PCDHAC2 (Protocadherin alpha-C2), Homo sapiens [Q9Y5I4]

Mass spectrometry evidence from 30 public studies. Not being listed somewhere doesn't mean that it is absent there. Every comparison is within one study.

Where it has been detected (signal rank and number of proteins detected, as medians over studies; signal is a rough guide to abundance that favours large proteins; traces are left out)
• pheochromocytoma cells	#590 of 3600 (1 study)
• cerebrospinal fluid	#530 of 1000 (15 studies, middle half 410 to 570)
• hippocampal graft (Homo sapiens with Mus musculus)	#2800 of 7600 (1 study)
• prefrontal cortex	#3300 of 8500 (1 study)
• cerebral cortex	#3400 of 6200 (2 studies, 3000 to 3900)
• NB1 cells	#4200 of 6700 (1 study)
• D283 Med cells	#5400 of 9600 (1 study)
• 22Rv1 cells	#4900 of 7300 (1 study)
• iPSC-derived cardiomyocytes	#7500 of 11000 (1 study)

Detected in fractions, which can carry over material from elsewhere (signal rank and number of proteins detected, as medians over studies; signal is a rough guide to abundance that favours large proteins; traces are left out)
• angular gyrus, sarkosyl-insoluble fraction	#1300 of 7500 (1 study)

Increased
• cortical organoids (IDMA medium) vs undifferentiated iPSCs, in 10-week cortical organoids differentiated from human induced pluripotent stem cells vs human induced pluripotent stem cells (UCLiOO017-A-1 line): quantified only in IDMA organoid (n=3)
• day 28 of neuronal differentiation vs undifferentiated iPSCs, in human KOLF2.1J iPSCs differentiated into neurons in culture: 2.6-fold (n=5)

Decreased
• HSV-1 (MOI 0.1, 5 days) vs mock infection, in human iPSC-derived (KOLF2.1J) neurons differentiated for 21 days: 2.7-fold (n=3)
• HSV-1 (MOI 1, 5 days) vs mock infection, in human iPSC-derived (KOLF2.1J) neurons differentiated for 21 days: 2.2-fold (n=3)
• ALKAL2 with lorlatinib vs ALKAL2 alone, 24 h, in human NB1 neuroblastoma cells: 1.3-fold (n=2)

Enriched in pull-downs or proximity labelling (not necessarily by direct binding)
• HA-SARS-CoV-2 ORF3 pull-down vs control pull-down, in anti-HA pull-downs from human A549 cells expressing HA-tagged viral proteins: quantified only in SARS2 ORF3 (n=4)
• nanoparticle set B enrichment vs no nanoparticles, in human cerebrospinal fluid peptides in the flow-through of mixed-mode anion exchange glycopeptide enrichment: 4-fold (n=2)